**Band 4.1-like protein 3 (EPB41L3), Homo sapiens (entries 1 to 256 of 769)**

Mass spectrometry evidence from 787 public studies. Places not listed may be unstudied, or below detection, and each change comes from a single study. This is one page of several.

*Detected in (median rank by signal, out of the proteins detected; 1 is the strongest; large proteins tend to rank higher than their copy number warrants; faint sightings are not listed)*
K029A cells — rank 18 of 6600 (1 study)
UPMM2 cells — rank 62 of 3000 (1 study)
UPMM3 cells — rank 74 of 3200 (1 study)
motor cortex — rank 74 of 3000 (1 study)
dorsolateral prefrontal cortex — rank 85 of 2800 (1 study)
perirhinal cortex — rank 120 of 4900 (1 study)
prefrontal cortex — rank 73 of 1600 (3 studies, 65 to 160)
brainstem — rank 120 of 4000 (1 study)
entorhinal cortex — rank 130 of 4800 (1 study)
temporal cortex — rank 140 of 4800 (2 studies, 130 to 140)
hippocampus — rank 140 of 4100 (4 studies, 76 to 270)
sensorimotor cortex — rank 120 of 3200 (1 study)
CA1 region of hippocampus — rank 160 of 5300 (1 study)
middle temporal gyrus — rank 140 of 3200 (1 study)
cerebral cortex — rank 180 of 5500 (5 studies, 58 to 260)
brain — rank 190 of 4300 (6 studies, 150 to 480)
frontal cortex — rank 180 of 3500 (6 studies, 78 to 300)
olfactory bulb — rank 170 of 3000 (2 studies, 130 to 220)
cerebellum — rank 200 of 3700 (5 studies, 98 to 370)
white matter — rank 150 of 2000 (6 studies, 80 to 270)
WI-38 cells — rank 180 of 2500 (1 study)
parietal cortex — rank 220 of 3700 (1 study)
MM6 cells — rank 280 of 5900 (1 study)
occipital cortex — rank 220 of 3800 (1 study)
iPSC-derived neurons — rank 300 of 6900 (5 studies, 150 to 700)
SKM-1 cells — rank 290 of 6000 (1 study)
endothelial cells — rank 250 of 4300 (1 study)
retina — rank 250 of 4100 (2 studies, 220 to 280)
Mono-Mac-6 cells — rank 300 of 6000 (1 study)
glioblastoma tumor — rank 220 of 3100 (1 study)
cerebellar cortex — rank 160 of 1500 (1 study)
HLE-B3 cells — rank 280 of 4600 (1 study)
kidney tubulointerstitium — rank 370 of 6800 (1 study)
ARPE-19 cells — rank 410 of 8300 (1 study)
iris — rank 240 of 2800 (1 study)
H460 cells — rank 250 of 3000 (1 study)
EOL-1 cells — rank 350 of 5900 (1 study)
kidney tubules — rank 320 of 5000 (1 study)
Purkinje cells — rank 270 of 3400 (1 study)
pancreatic neuroendocrine neoplasm — rank 380 of 7000 (1 study)
temporal lobe — rank 280 of 3800 (1 study)
substantia nigra — rank 260 of 3200 (4 studies, 41 to 380)
UPMD2 cells — rank 270 of 3200 (1 study)
nasal mucosa — rank 310 of 4000 (1 study)
pluripotent stem cell-derived neurons — rank 320 of 4100 (1 study)
iPSC-derived cardioids — rank 380 of 4600 (1 study)
dermal microvascular endothelial cells — rank 450 of 6500 (1 study)
induced neurons — rank 450 of 5900 (5 studies, 240 to 670)
brain parenchyma — rank 140 of 570 (1 study)
92-1 cells — rank 320 of 2900 (1 study)
paraganglioma — rank 350 of 3500 (1 study)
iPSC-derived astrocytes (Homo sapiens with JC polyomavirus) — rank 530 of 7600 (1 study)
placental villi (Homo sapiens with Zika virus) — rank 350 of 3200 (1 study)
MEL202 R625G-DEG cells — rank 580 of 7900 (1 study)
placental villi — rank 370 of 3200 (1 study)
SGBS preadipocytes — rank 340 of 2600 (1 study)
ERα-CALUX cells — rank 480 of 4700 (1 study)
pancreatic β-like cell spheroids — rank 340 of 2400 (1 study)
medulloblastoma tumor — rank 660 of 8300 (1 study)
U251 cells — rank 540 of 5400 (3 studies, 310 to 1800)
hippocampal graft (Homo sapiens with Mus musculus) — rank 640 of 7600 (1 study)
KBM-7 cells — rank 670 of 7500 (1 study)
cortical organoids — rank 540 of 4900 (4 studies, 38 to 1600)
WaGa cells (Homo sapiens with Merkel cell polyomavirus) — rank 500 of 4200 (1 study)
circulating osteoprogenitor cells — rank 420 of 2900 (1 study)
iPSC-derived cardiac cells — rank 670 of 6800 (1 study)
trigeminal ganglion — rank 390 of 2300 (1 study)
SK-MEL-28 cells — rank 850 of 11000 (1 study)
GAMG cells — rank 680 of 7000 (2 studies, 400 to 960)
OCI-AML2 cells — rank 640 of 6100 (1 study)
ileum — rank 500 of 3500 (1 study)
TT cells — rank 770 of 8100 (1 study)
PeTa cells — rank 520 of 3700 (1 study)
KYSE-270 cells — rank 790 of 8300 (1 study)
midbrain organoids — rank 570 of 4400 (2 studies, 380 to 760)
blood outgrowth endothelial cells — rank 800 of 8300 (1 study)
renal proximal tubular epithelial cells (Homo sapiens with BK polyomavirus) — rank 800 of 7500 (1 study)
macrophages — rank 560 of 3600 (2 studies, 120 to 990)
pleura — rank 690 of 5500 (1 study)
craniopharyngioma — rank 570 of 3600 (1 study)
renal proximal tubular epithelial cells — rank 840 of 7500 (1 study)
ECRF24 cells — rank 560 of 3300 (1 study)
OCI-AML5 cells — rank 750 of 5900 (1 study)
medulla oblongata — rank 540 of 2900 (1 study)
monocytes (Homo sapiens with Zika virus) — rank 540 of 2800 (1 study)
skeletal muscle myotubes — rank 600 of 3400 (2 studies, 190 to 1000)
dentate gyrus — rank 720 of 4900 (1 study)
spleen — rank 580 of 3200 (1 study)
ileal surface epithelium — rank 330 of 1100 (1 study)
Merkel cell carcinoma xenograft tumor (Homo sapiens with Mus musculus) — rank 1100 of 11000 (1 study)
umbilical vein endothelial cells — rank 750 of 5400 (5 studies, 350 to 2700)
brain capillary — rank 210 of 390 (1 study)
iPSC-derived cardiomyocytes — rank 740 of 4600 (8 studies, middle half 440 to 1500)
pancreatic islets — rank 740 of 4700 (3 studies, 360 to 3100)
lung endothelial cells — rank 1000 of 8500 (1 study)
neural retina — rank 320 of 810 (1 study)
jejunal enterocytes — rank 890 of 6200 (1 study)
medulloblastoma — rank 1000 of 7700 (2 studies, 640 to 1400)
HUVEC — rank 890 of 6000 (7 studies, 310 to 1500)
brain endothelial cells — rank 1100 of 8500 (1 study)
A1847 cells — rank 760 of 4400 (1 study)
hTERT RPE-1 cells — rank 980 of 7100 (3 studies, 900 to 1500)
iPSC-derived myoblasts — rank 880 of 5700 (1 study)
dorsal subventricular zone — rank 320 of 770 (1 study)
astrocytes (Homo sapiens with Severe acute respiratory syndrome coronavirus 2) — rank 870 of 5600 (1 study)
kidney endothelial cells — rank 1100 of 8500 (1 study)
cardiac organoids — rank 830 of 5000 (2 studies, 560 to 1100)
myospheres — rank 590 of 2500 (1 study)
U2OS cells — rank 820 of 4800 (20 studies, middle half 480 to 1300)
cortical plate — rank 600 of 2600 (1 study)
adrenal medulla — rank 590 of 2400 (1 study)
iPSC-derived microglia — rank 830 of 4800 (4 studies, 350 to 1000)
HT-1080 cells — rank 850 of 5000 (5 studies, 370 to 1800)
NCI-H1650 cells — rank 700 of 3300 (1 study)
synovial membrane — rank 1000 of 7000 (1 study)
adipocytes — rank 740 of 3700 (2 studies, 110 to 1400)
astrocytes (Homo sapiens with Human immunodeficiency virus 1 with Severe acute respiratory syndrome coronavirus 2) — rank 920 of 5600 (1 study)
kidney cortex — rank 840 of 4600 (2 studies, 310 to 1400)
frontal lobe — rank 670 of 3000 (1 study)
stem cell-derived cardiomyocyte aggregates — rank 780 of 4000 (1 study)
CHP-212 cells — rank 540 of 1900 (1 study)
PLB-985 cells — rank 960 of 5900 (1 study)
visceral adipose tissue — rank 600 of 2300 (3 studies, 550 to 790)
placenta barrier model — rank 1100 of 7000 (1 study)
anterior lens capsule — rank 950 of 5500 (1 study)
Flp-In T-REx 293 cells — rank 1200 of 8300 (1 study)
mesangial cells — rank 1100 of 6800 (1 study)
spinal cord — rank 380 of 820 (1 study)
small intestine epithelium — rank 390 of 890 (1 study)
brain microvascular endothelial cells — rank 940 of 4900 (5 studies, 720 to 2000)
iPSC-derived macrophages — rank 910 of 4500 (4 studies, 310 to 2200)
MKL-1 cells (Homo sapiens with Merkel cell polyomavirus) — rank 850 of 3900 (1 study)
aortic endothelial cells — rank 1300 of 8600 (1 study)
kidney — rank 710 of 2700 (8 studies, middle half 600 to 820)
induced hepatocytes — rank 1000 of 5900 (1 study)
right atrium — rank 990 of 5200 (2 studies, 800 to 1200)
HMEC-1 cells — rank 800 of 3300 (1 study)
cerebral organoids — rank 1000 of 5400 (9 studies, middle half 760 to 1500)
intestine — rank 680 of 2400 (2 studies, 400 to 960)
endothelial colony forming cells — rank 1300 of 8300 (1 study)
WM-266-4 cells — rank 700 of 2500 (1 study)
testis — rank 1100 of 5700 (1 study)
coronary artery endothelial cells — rank 880 of 3900 (4 studies, 620 to 1200)
HEK293 cells — rank 1100 of 5900 (48 studies, middle half 870 to 1500)
bone marrow mesenchymal stem cells — rank 1200 of 7100 (1 study)
C-28/I2 cells — rank 890 of 3800 (1 study)
SIG-M5 cells — rank 1100 of 5800 (1 study)
colon submucosa/wall — rank 800 of 3000 (1 study)
iPSC-derived neural cells — rank 1300 of 8300 (1 study)
adrenal gland — rank 1200 of 6300 (3 studies, 750 to 1500)
brown adipocytes — rank 810 of 3100 (1 study)
sural nerve — rank 450 of 920 (1 study)
jejunal mucosa — rank 1200 of 6400 (1 study)
MO3.13 cells — rank 660 of 2000 (3 studies, 500 to 1200)
SK-N-BE(2) cells (Homo sapiens with Human alphaherpesvirus 3) — rank 1100 of 5600 (1 study)
iPSC-derived cortical neurons — rank 1100 of 5500 (2 studies, 780 to 1400)
cultured adipocytes — rank 1100 of 6000 (1 study)
monocytes — rank 820 of 3000 (3 studies, 500 to 850)
meningioma — rank 700 of 2100 (1 study)
hESC-derived organoids — rank 1300 of 7200 (1 study)
MelJuSo cells — rank 1200 of 6700 (1 study)
adipose-derived stem cells — rank 840 of 3100 (1 study)
iPSC-derived podocytes — rank 890 of 3400 (1 study)
A-498 cells — rank 1100 of 5300 (2 studies, 670 to 1600)
temporal artery — rank 1000 of 4200 (1 study)
iPSC-derived midbrain dopaminergic neurons — rank 1300 of 6800 (2 studies, 380 to 2200)
HPNE cells — rank 1100 of 4900 (1 study)
OVCAR-8 cells — rank 1200 of 6000 (3 studies, 690 to 2400)
red blood cells — rank 370 of 550 (1 study)
T-REx-293 cells — rank 1300 of 7100 (2 studies, 1100 to 1600)
chorionic villus — rank 420 of 680 (1 study)
tubulointerstitium — rank 580 of 1300 (1 study)
melanoma tumor — rank 850 of 2700 (1 study)
RCC4 cells — rank 1300 of 6300 (1 study)
RD cells (Homo sapiens with Enterovirus A71) — rank 840 of 2600 (1 study)
subcutaneous adipose tissue — rank 930 of 3100 (4 studies, 910 to 1500)
iPSC-derived astrocytes — rank 1400 of 6800 (4 studies, 470 to 2700)
olfactory mucosa — rank 970 of 3300 (1 study)
meibomian gland carcinoma cells — rank 1000 of 3800 (1 study)
HD-MB03 cells — rank 1100 of 4300 (2 studies, 980 to 1200)
pheochromocytoma cells — rank 1000 of 3600 (1 study)
Flp-In 293 cells — rank 1500 of 7700 (1 study)
monocyte-derived macrophages — rank 1100 of 3900 (10 studies, middle half 700 to 1500)
lens — rank 540 of 980 (1 study)
QBI-293 cells — rank 1500 of 7000 (1 study)
cardiac endothelial cells — rank 1600 of 8400 (1 study)
kidney tubular epithelial cells — rank 1700 of 9200 (1 study)
proximal tubular epithelial cells — rank 1400 of 6400 (1 study)
dermal fibroblasts — rank 1300 of 5300 (10 studies, middle half 1200 to 2000)
LUHMES cells — rank 1200 of 4700 (2 studies, 1100 to 1400)
iPSC-derived neuronal cells — rank 1600 of 7600 (1 study)
microglia — rank 1600 of 7200 (1 study)
monocyte-derived dendritic cells — rank 850 of 2100 (1 study)
lentoid bodies — rank 1700 of 8700 (1 study)
colon mucosa — rank 1100 of 3700 (4 studies, 940 to 1400)
NBL-S cells — rank 1200 of 3900 (1 study)
TIG-3 cells — rank 1500 of 6700 (1 study)
pancreatic tumor — rank 1700 of 7600 (3 studies, 1300 to 1700)
HAP1 cells — rank 1600 of 7100 (11 studies, middle half 730 to 1800)
breast — rank 1500 of 5900 (3 studies, 1100 to 2800)
HK-2 cells (Homo sapiens with Severe acute respiratory syndrome coronavirus 2) — rank 1300 of 4300 (1 study)
high-grade glioma — rank 1100 of 3500 (2 studies, 960 to 1300)
subplate — rank 560 of 830 (1 study)
blastocyst — rank 1500 of 5800 (1 study)
duodenum — rank 720 of 1300 (2 studies, 590 to 840)
aortic smooth muscle cells — rank 1400 of 5300 (1 study)
colorectal adenoma — rank 1400 of 5200 (2 studies, 300 to 2600)
glioblastoma cells — rank 1400 of 4800 (4 studies, 170 to 2900)
HEK293 Flp-In cells — rank 1800 of 8400 (1 study)
skin fibroblasts — rank 1200 of 3900 (8 studies, middle half 730 to 1600)
occipital artery — rank 1300 of 4200 (1 study)
PL-21 cells — rank 1500 of 5700 (1 study)
iPSC-derived dopaminergic neurons — rank 1900 of 8800 (1 study)
valve interstitial cells — rank 1800 of 7600 (1 study)
HEK293T cells — rank 1500 of 5500 (41 studies, middle half 960 to 2000)
SW1710 cells — rank 1000 of 2500 (1 study)
meninges — rank 1100 of 2800 (2 studies, 450 to 1700)
pancreatic stroma — rank 1500 of 5300 (1 study)
B cells — rank 1400 of 4900 (2 studies, 1100 to 1800)
liver endothelial cells — rank 2000 of 8400 (1 study)
sonicate fluid — rank 920 of 1900 (2 studies, 600 to 1200)
skeletal muscle — rank 1500 of 4900 (2 studies, 380 to 2600)
BeWo b30 cells — rank 1400 of 4000 (1 study)
giant cell tumor of bone cells — rank 1800 of 7000 (1 study)
293T cells (Homo sapiens with Severe acute respiratory syndrome coronavirus 2) — rank 1900 of 7600 (1 study)
colon — rank 1500 of 4400 (7 studies, 480 to 2800)
143B cells — rank 1500 of 4500 (1 study)
blood platelets — rank 1300 of 3200 (3 studies, 150 to 1700)
podocytes — rank 1100 of 2700 (2 studies, 830 to 1500)
foreskin fibroblasts — rank 1600 of 5100 (2 studies, 1400 to 1800)
HEK293A cells — rank 1500 of 4400 (1 study)
HEK293T cells (Homo sapiens with Severe acute respiratory syndrome coronavirus 2) — rank 1600 of 5200 (1 study)
cardiac microtissue — rank 1300 of 3300 (1 study)
melanoma — rank 1900 of 7300 (3 studies, 1200 to 2700)
293T cells — rank 1700 of 5400 (2 studies, 1500 to 1800)
astrocytes — rank 1400 of 4000 (3 studies, 810 to 2000)
colon goblet cells — rank 1900 of 6800 (1 study)
LPS141 cells — rank 1900 of 6600 (1 study)
osteosarcoma cells — rank 1900 of 7100 (1 study)
hepatic stellate cells — rank 1800 of 6400 (1 study)
HFFF2 cells — rank 1900 of 6700 (1 study)
synovial fibroblasts — rank 1500 of 4100 (2 studies, 1100 to 1800)
HL-60 cells — rank 1400 of 3800 (3 studies, 890 to 3000)
lung tumor — rank 1800 of 5700 (4 studies, 1200 to 2400)
ventricular zone — rank 1200 of 2600 (1 study)
differentiated neurons — rank 1300 of 3200 (1 study)
differentiated neural progenitor cells — rank 1800 of 5900 (1 study)
NB1 cells — rank 2200 of 8300 (2 studies, 1500 to 2900)
heart — rank 1400 of 3500 (2 studies, 350 to 2500)
intestinal organoid monolayers (Homo sapiens with microbial community) — rank 2000 of 6300 (1 study)
epithelium overlying fibroblastic foci — rank 1200 of 2500 (1 study)
neurons — rank 1900 of 5800 (1 study)
embryonic stem cells — rank 2400 of 9000 (3 studies, 2400 to 2900)
skin — rank 1600 of 4200 (6 studies, 800 to 2600)
terminal ileum — rank 990 of 1500 (1 study)
D283 Med cells — rank 2500 of 9600 (1 study)